== Metabolites in lung tissue of male Long-Evans rats breathing filtered air (reversed-phase, negative mode) ==

Male Long-Evans rats breathing filtered air were the control group in a study of repeated whole-body exposure to smouldering eucalyptus smoke over two weeks. Left-lung tissue was extracted with cold acetonitrile–water and profiled by untargeted high-resolution LC-MS using reversed-phase chromatography in negative ion mode, which favours acids such as fatty acids and organic acids.

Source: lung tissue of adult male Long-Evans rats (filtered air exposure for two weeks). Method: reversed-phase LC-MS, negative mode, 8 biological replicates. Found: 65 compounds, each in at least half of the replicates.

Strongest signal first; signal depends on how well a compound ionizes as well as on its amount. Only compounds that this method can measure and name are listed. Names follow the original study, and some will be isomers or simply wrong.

Rank,Name,Detected in
1,Uric acid,8/8
2,Palmitoleic acid,8/8
3,Aspartic acid,8/8
4,Myristic acid,8/8
5,Phenylalanine,8/8
6,Histidine,8/8
7,Tyrosine,8/8
8,Gluconic acid,8/8
9,Citramalic acid,8/8
10,Proline,8/8
11,Uracil,8/8
12,Methionine,8/8
13,Ureidopropionic acid,8/8
14,N-Acetylneuraminic acid,8/8
15,Cystine,8/8
16,Cysteinesulfinic acid,8/8
17,Glyceric acid,8/8
18,trans-Aconitic acid,8/8
19,Arachidic acid,8/8
20,3-Phosphoglyceric acid,8/8
21,3-Hydroxy-3-methylglutaric acid,8/8
22,"Adenosine 3',5'-diphosphate",8/8
23,Lauric acid,8/8
24,Oxalic acid,8/8
25,ATP,8/8
26,Anserine,8/8
27,2-Oxoglutaric acid,8/8
28,6-Phosphogluconic acid,8/8
29,Uridine,8/8
30,Aminoadipic acid,8/8
31,Phosphoenolpyruvic acid,8/8
32,Guanine,8/8
33,N-Acetylaspartic acid,8/8
34,Homogentisic acid,8/8
35,Histamine,8/8
36,AICAR,8/8
37,LTB4,8/8
38,Citrulline,8/8
39,Hydroxypyruvic acid,8/8
40,UDP-glucose,8/8
41,Phosphoserine,8/8
42,N-Formylmethionine,8/8
43,N-Acetylcysteine,7/8
44,Orotic acid,8/8
45,Xanthine,8/8
46,Imidazoleacetic acid,8/8
47,5-Hydroxytryptophan,8/8
48,Acetylglycine,8/8
49,FAD,8/8
50,Creatinine,8/8
51,Gulonolactone,8/8
52,Pyridoxal,8/8
53,GDP,8/8
54,CMP,8/8
55,Hippuric acid,8/8
56,N-Acetylglutamic acid,8/8
57,N-Acetylmethionine,5/8
58,12-Hydroxydodecanoic acid,8/8
59,UTP,8/8
60,N-Acetylasparagine,8/8
61,Mevalonic acid,8/8
62,ADP-ribose,8/8
63,UDP,6/8
64,Rhamnose,8/8
65,Quinaldic acid,8/8

Uric acid, free fatty acids such as palmitoleic and myristic acid, and amino acids such as aspartic acid and phenylalanine dominate. Nucleotides and glycolytic or pentose-phosphate intermediates like 3-phosphoglyceric acid and 6-phosphogluconic acid appear further down, along with gulonolactone, the precursor of vitamin C that rats make themselves. The order reflects ionization efficiency as much as abundance, so it should not be read as relative concentration.